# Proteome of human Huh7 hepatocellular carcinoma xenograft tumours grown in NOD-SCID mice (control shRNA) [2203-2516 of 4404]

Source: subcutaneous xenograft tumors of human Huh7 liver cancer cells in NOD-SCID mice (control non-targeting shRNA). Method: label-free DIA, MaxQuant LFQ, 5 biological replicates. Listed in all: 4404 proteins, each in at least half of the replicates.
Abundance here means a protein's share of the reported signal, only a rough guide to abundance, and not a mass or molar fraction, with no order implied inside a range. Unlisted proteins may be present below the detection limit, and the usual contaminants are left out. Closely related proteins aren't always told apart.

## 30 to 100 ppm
Gene,Protein name
AAGAB,Alpha- and gamma-adaptin-binding protein p34
ACAD9,"Complex I assembly factor ACAD9, mitochondrial"
ACADVL,"Very long-chain specific acyl-CoA dehydrogenase, mitochondrial"
ACOT1,Acyl-coenzyme A thioesterase 1
ACY1,Aminoacylase-1
ACYP1,Acylphosphatase-1
ADK,Adenosine kinase
ALDH3A2,Aldehyde dehydrogenase family 3 member A2
ALDH5A1,"Succinate-semialdehyde dehydrogenase, mitochondrial"
ANK3,Ankyrin-3
AP3M1,AP-3 complex subunit mu-1
AP3S1,AP-3 complex subunit sigma-1
APOA1,Apolipoprotein A-I
ARFGAP1,ADP-ribosylation factor GTPase-activating protein 1
ARFIP1,Arfaptin-1
ARFIP2,Arfaptin-2
ARID3A,AT-rich interactive domain-containing protein 3A
ARMC6,Armadillo repeat-containing protein 6
ARPC5L,Actin-related protein 2/3 complex subunit 5-like protein
ATP6V0D1,V-type proton ATPase subunit d 1
ATP6V1C1,V-type proton ATPase subunit C 1
ATP6V1F,V-type proton ATPase subunit F
ATXN2,Ataxin-2
B4GAT1,"Beta-1,4-glucuronyltransferase 1"
BCAT2,"Branched-chain-amino-acid aminotransferase, mitochondrial"
BMS1,Ribosome biogenesis protein BMS1 homolog
BPTF,Nucleosome-remodeling factor subunit BPTF
BRD2,Bromodomain-containing protein 2
BRD4,Bromodomain-containing protein 4
C12orf57,Protein C10
CAMK2D,Calcium/calmodulin-dependent protein kinase type II subunit delta
CAPG,Macrophage-capping protein
CCDC6,Coiled-coil domain-containing protein 6
CCDC86,Coiled-coil domain-containing protein 86
CD2AP,CD2-associated protein
CDC73,Parafibromin
CDK5RAP3,CDK5 regulatory subunit-associated protein 3
CEBPZ,CCAAT/enhancer-binding protein zeta
CFAP20,Cilia- and flagella-associated protein 20
CLPTM1,Putative lipid scramblase CLPTM1
CLPX,"ATP-dependent clpX-like chaperone, mitochondrial"
COA4,"Cytochrome c oxidase assembly factor 4 homolog, mitochondrial"
COIL,Coilin
COL5A2,Collagen alpha-2(V) chain
COL6A1,Collagen alpha-1(VI) chain
COQ8A,"Atypical kinase COQ8A, mitochondrial"
CPSF1,Cleavage and polyadenylation specificity factor subunit 1
CRELD2,Protein disulfide isomerase CRELD2
CTNNBL1,Beta-catenin-like protein 1
CTSL,Procathepsin L
CUL3,Cullin-3
CUTC,Copper homeostasis protein cutC homolog
CWC27,Spliceosome-associated protein CWC27 homolog
CWF19L1,CWF19-like protein 1
CYFIP1,Cytoplasmic FMR1-interacting protein 1
DAG1,Dystroglycan 1
DBR1,Lariat debranching enzyme
DDAH1,"N(G),N(G)-dimethylarginine dimethylaminohydrolase 1"
DDX23,Probable ATP-dependent RNA helicase DDX23
DDX27,Probable ATP-dependent RNA helicase DDX27
DDX52,Probable ATP-dependent RNA helicase DDX52
DDX56,Probable ATP-dependent RNA helicase DDX56
DIAPH1,Protein diaphanous homolog 1
DNAJC19,Mitochondrial import inner membrane translocase subunit TIM14
DNTTIP2,Deoxynucleotidyltransferase terminal-interacting protein 2
DOCK7,Dedicator of cytokinesis protein 7
DYNLT3,Dynein light chain Tctex-type 3
EHD4,EH domain-containing protein 4
EIF2B3,Translation initiation factor eIF2B subunit gamma
EMC8,ER membrane protein complex subunit 8
EPS15L1,Epidermal growth factor receptor substrate 15-like 1
EXOSC1,Exosome complex component CSL4
F13A1,Coagulation factor XIII A chain
FAF1,FAS-associated factor 1
FAIM,Fas apoptotic inhibitory molecule 1
FAM98B,Protein FAM98B
FBXO22,F-box only protein 22
FHL3,Four and a half LIM domains protein 3
FKBP8,Peptidyl-prolyl cis-trans isomerase FKBP8
FLAD1,FAD synthase
FNTA,Protein farnesyltransferase/geranylgeranyltransferase type-1 subunit alpha
FUNDC2,FUN14 domain-containing protein 2
FXR2,RNA-binding protein FXR2
GAA,Lysosomal alpha-glucosidase
GAMT,Guanidinoacetate N-methyltransferase
GATAD2A,Transcriptional repressor p66-alpha
GATAD2B,Transcriptional repressor p66-beta
GBF1,Golgi-specific brefeldin A-resistance guanine nucleotide exchange factor 1
GCDH,"Glutaryl-CoA dehydrogenase, mitochondrial"
GEMIN5,Gem-associated protein 5
GMNN,Geminin
GMPPB,Mannose-1-phosphate guanylyltransferase catalytic subunit beta
GNA13,Guanine nucleotide-binding protein subunit alpha-13
GNL1,Guanine nucleotide-binding protein-like 1
GNL2,Nucleolar GTP-binding protein 2
GNL3L,Guanine nucleotide-binding protein-like 3-like protein
GOLGA2,Golgin subfamily A member 2
GPD1L,Glycerol-3-phosphate dehydrogenase 1-like protein
GPKOW,G-patch domain and KOW motifs-containing protein
GSTA2,Glutathione S-transferase A2
GSTZ1,Maleylacetoacetate isomerase
GTPBP1,GTP-binding protein 1
HGH1,Protein HGH1 homolog
HLA-B,"HLA class I histocompatibility antigen, B alpha chain"
HMGCL,"Hydroxymethylglutaryl-CoA lyase, mitochondrial"
HPF1,Histone PARylation factor 1
HS1BP3,HCLS1-binding protein 3
HTRA2,"Serine protease HTRA2, mitochondrial"
ILK,Scaffold protein ILK
IMPDH1,Inosine-5'-monophosphate dehydrogenase 1
IRGQ,Immunity-related GTPase family Q protein
KDM1A,Lysine-specific histone demethylase 1A
KIF23,Kinesin-like protein KIF23
KIF2A,Kinesin-like protein KIF2A
KRI1,Protein KRI1 homolog
LARP4,La-related protein 4
LARP4B,La-related protein 4B
LRP1,Prolow-density lipoprotein receptor-related protein 1
LRPAP1,Alpha-2-macroglobulin receptor-associated protein
LTV1,Protein LTV1 homolog
LYRM7,Complex III assembly factor LYRM7
MALSU1,Mitochondrial assembly of ribosomal large subunit protein 1
MAP1S,Microtubule-associated protein 1S
MAVS,Mitochondrial antiviral-signaling protein
MAX,Protein max
MCMBP,Mini-chromosome maintenance complex-binding protein
MEPCE,7SK snRNA methylphosphate capping enzyme
MGST1,Microsomal glutathione S-transferase 1
MGST3,"Glutathione S-transferase 3, mitochondrial"
MIA3,Transport and Golgi organization protein 1 homolog
MID1,E3 ubiquitin-protein ligase Midline-1
MMS19,MMS19 nucleotide excision repair protein homolog
MMUT,"Methylmalonyl-CoA mutase, mitochondrial"
MORF4L2,Mortality factor 4-like protein 2
MPDU1,Mannose-P-dolichol utilization defect 1 protein
MPG,DNA-3-methyladenine glycosylase
MPP1,55 kDa erythrocyte membrane protein
MRC1,Macrophage mannose receptor 1
MRPL13,Large ribosomal subunit protein uL13m
MRPL21,Large ribosomal subunit protein bL21m
MRPL41,Large ribosomal subunit protein mL41
MRPL47,Large ribosomal subunit protein uL29m
MRPL49,Large ribosomal subunit protein mL49
MRPL9,Large ribosomal subunit protein bL9m
MRPS2,Small ribosomal subunit protein uS2m
MRPS26,Small ribosomal subunit protein mS26
MRPS28,Small ribosomal subunit protein bS1m
MRPS9,Small ribosomal subunit protein uS9m
MRRF,"Ribosome-recycling factor, mitochondrial"
MSI2,RNA-binding protein Musashi homolog 2
MTA1,Metastasis-associated protein MTA1
MTARC1,Mitochondrial amidoxime-reducing component 1
MXRA7,Matrix-remodeling-associated protein 7
MZT2A/MZT2B,Mitotic-spindle organizing protein 2A
NCAPG,Condensin complex subunit 3
NCOA5,Nuclear receptor coactivator 5
NDRG3,Protein NDRG3
NDUFA11,NADH dehydrogenase [ubiquinone] 1 alpha subcomplex subunit 11
NDUFB3,NADH dehydrogenase [ubiquinone] 1 beta subcomplex subunit 3
NDUFB6,NADH dehydrogenase [ubiquinone] 1 beta subcomplex subunit 6
NDUFB7,NADH dehydrogenase [ubiquinone] 1 beta subcomplex subunit 7
NDUFB8,"NADH dehydrogenase [ubiquinone] 1 beta subcomplex subunit 8, mitochondrial"
NDUFB9,NADH dehydrogenase [ubiquinone] 1 beta subcomplex subunit 9
NDUFS7,"NADH dehydrogenase [ubiquinone] iron-sulfur protein 7, mitochondrial"
NIBAN2,Protein Niban 2
NID2,Nidogen-2
NIF3L1,NIF3-like protein 1
NIPSNAP3A,Protein NipSnap homolog 3A
NKTR,NK-tumor recognition protein
NOB1,RNA-binding protein NOB1
NOL11,Nucleolar protein 11
NOL9,Polynucleotide 5'-hydroxyl-kinase NOL9
NOP14,Nucleolar protein 14
NRAS,GTPase NRas
NUDT11,Diphosphoinositol polyphosphate phosphohydrolase 3-beta
NUP35,Nucleoporin NUP35
NUP37,Nucleoporin Nup37
NUP54,Nucleoporin p54
NUP85,Nuclear pore complex protein Nup85
NUP88,Nuclear pore complex protein Nup88
NXF1,Nuclear RNA export factor 1
OCIAD1,OCIA domain-containing protein 1
OGFOD1,Prolyl 3-hydroxylase OGFOD1
ORC2,Origin recognition complex subunit 2
OSGEP,tRNA N6-adenosine threonylcarbamoyltransferase
OXCT1,"Succinyl-CoA:3-ketoacid coenzyme A transferase 1, mitochondrial"
PALS2,Protein PALS2
PCM1,Pericentriolar material 1 protein
PCNT,Pericentrin
PDCD2L,Programmed cell death protein 2-like
PDHX,"Pyruvate dehydrogenase protein X component, mitochondrial"
PDLIM3,PDZ and LIM domain protein 3
PDXDC1,Pyridoxal-dependent decarboxylase domain-containing protein 1
PEX14,Peroxisomal membrane protein PEX14
PITHD1,PITH domain-containing protein 1
PLOD1,"Procollagen-lysine,2-oxoglutarate 5-dioxygenase 1"
PLOD3,Multifunctional procollagen lysine hydroxylase and glycosyltransferase LH3
POLR2A,DNA-directed RNA polymerase II subunit RPB1
POLR2B,DNA-directed RNA polymerase II subunit RPB2
POLR2D,DNA-directed RNA polymerase II subunit RPB4
PPHLN1,Periphilin-1
PPM1F,Protein phosphatase 1F
PPME1,Protein phosphatase methylesterase 1
PPP1R12A,Protein phosphatase 1 regulatory subunit 12A
PPP3CA,Protein phosphatase 3 catalytic subunit alpha
PPP4C,Serine/threonine-protein phosphatase 4 catalytic subunit
PPP4R2,Serine/threonine-protein phosphatase 4 regulatory subunit 2
PPP6C,Serine/threonine-protein phosphatase 6 catalytic subunit
PPP6R3,Serine/threonine-protein phosphatase 6 regulatory subunit 3
PRIM1,DNA primase small subunit
PRKRA,Interferon-inducible double-stranded RNA-dependent protein kinase activator A
PSMD9,26S proteasome non-ATPase regulatory subunit 9
PSME4,Proteasome activator complex subunit 4
PTPN11,Tyrosine-protein phosphatase non-receptor type 11
PUS7,Pseudouridylate synthase 7 homolog
PYCR3,Pyrroline-5-carboxylate reductase 3
RAB18,Ras-related protein Rab-18
RAB5A,Ras-related protein Rab-5A
RAB5B,Ras-related protein Rab-5B
RAB9A,Ras-related protein Rab-9A
RABGGTB,Geranylgeranyl transferase type-2 subunit beta
RAD50,DNA repair protein RAD50
RBM10,RNA-binding protein 10
RBM17,Splicing factor 45
RBM22,Pre-mRNA-splicing factor RBM22
RBM26,RNA-binding protein 26
RBM28,RNA-binding protein 28
RBM42,RNA-binding protein 42
REEP6,Receptor expression-enhancing protein 6
REXO2,"Oligoribonuclease, mitochondrial"
RFC1,Replication factor C subunit 1
RFC3,Replication factor C subunit 3
RHOG,Rho-related GTP-binding protein RhoG
RIF1,Telomere-associated protein RIF1
RNASEH2A,Ribonuclease H2 subunit A
RNASEH2B,Ribonuclease H2 subunit B
ROCK1,Rho-associated protein kinase 1
ROMO1,Reactive oxygen species modulator 1
RPP30,Ribonuclease P protein subunit p30
RPP40,Ribonuclease P protein subunit p40
RPS6KA3,Ribosomal protein S6 kinase alpha-3
RRAS2,Ras-related protein R-Ras2
RWDD1,RWD domain-containing protein 1
SART1,U4/U6.U5 tri-snRNP-associated protein 1
SART3,"Spliceosome associated factor 3, U4/U6 recycling protein"
SCAF4,SR-related and CTD-associated factor 4
SEC23B,Protein transport protein Sec23B
SEC23IP,SEC23-interacting protein
SEC24C,Protein transport protein Sec24C
SELENOI,Ethanolaminephosphotransferase 1
SEPHS2,"Selenide, water dikinase 2"
SEPTIN6,Septin-6
SERPINB1,Leukocyte elastase inhibitor
SERPINF1,Pigment epithelium-derived factor
SLC25A22,Mitochondrial glutamate carrier 1
SLC39A14,Metal cation symporter ZIP14
SLC39A7,Zinc transporter SLC39A7
SMARCA4,SWI/SNF-related matrix-associated actin-dependent regulator of chromatin subfamily A member 4
SMARCB1,SWI/SNF-related matrix-associated actin-dependent regulator of chromatin subfamily B member 1
SMARCE1,SWI/SNF-related matrix-associated actin-dependent regulator of chromatin subfamily E member 1
SNX5,Sorting nexin-5
SON,Protein SON
SPR,Sepiapterin reductase
SSNA1,Microtubule nucleation factor SSNA1
STX4,Syntaxin-4
SUMF2,Inactive C-alpha-formylglycine-generating enzyme 2
SUPT4H1,Transcription elongation factor SPT4
SUPV3L1,"ATP-dependent RNA helicase SUPV3L1, mitochondrial"
SZRD1,SUZ RNA-binding domain-containing
TARS2,"Threonine--tRNA ligase, mitochondrial"
TBC1D13,TBC1 domain family member 13
TBC1D15,TBC1 domain family member 15
TBL2,Transducin beta-like protein 2
TCAF1,TRPM8 channel-associated factor 1
TERF2IP,Telomeric repeat-binding factor 2-interacting protein 1
TFCP2,Alpha-globin transcription factor CP2
THUMPD1,THUMP domain-containing protein 1
TIMM23,Mitochondrial import inner membrane translocase subunit Tim23
TJP1,Tight junction protein 1
TLE3,Transducin-like enhancer protein 3
TMEM165,Putative divalent cation/proton antiporter TMEM165
TMEM263,Transmembrane protein 263
TMEM97,Sigma intracellular receptor 2
TNPO2,Transportin-2
TOMM34,Mitochondrial import receptor subunit TOM34
TPP2,Tripeptidyl-peptidase 2
TPX2,Targeting protein for Xklp2
TRIP6,Thyroid receptor-interacting protein 6
TRMT1L,tRNA (guanine(27)-N(2))-dimethyltransferase
TRMT5,tRNA (guanine(37)-N(1))-methyltransferase
TTC4,Tetratricopeptide repeat protein 4
TTN,Titin
UBAP2,Ubiquitin-associated protein 2
UBE2G1,Ubiquitin-conjugating enzyme E2 G1
UBE2S,Ubiquitin-conjugating enzyme E2 S
UBE4A,Ubiquitin conjugation factor E4 A
UBFD1,Ubiquitin domain-containing protein UBFD1
UBL4A,Ubiquitin-like protein 4A
UBLCP1,Ubiquitin-like domain-containing CTD phosphatase 1
UBR4,E3 ubiquitin-protein ligase UBR4
UBXN4,UBX domain-containing protein 4
USP9X,Ubiquitin carboxyl-terminal hydrolase 9X
UTP4,U3 small nucleolar RNA-associated protein 4 homolog
VAMP7,Vesicle-associated membrane protein 7
WASHC2A,WASH complex subunit 2A
WDR3,WD repeat-containing protein 3
WDR75,WD repeat-containing protein 75
XRCC1,DNA repair protein XRCC1
YAP1,Transcriptional coactivator YAP1
YY1,Transcriptional repressor protein YY1
ZC3H11A,Zinc finger CCCH domain-containing protein 11A
ZC3H4,Zinc finger CCCH domain-containing protein 4
ZMPSTE24,CAAX prenyl protease 1 homolog
ZNF512,Zinc finger protein 512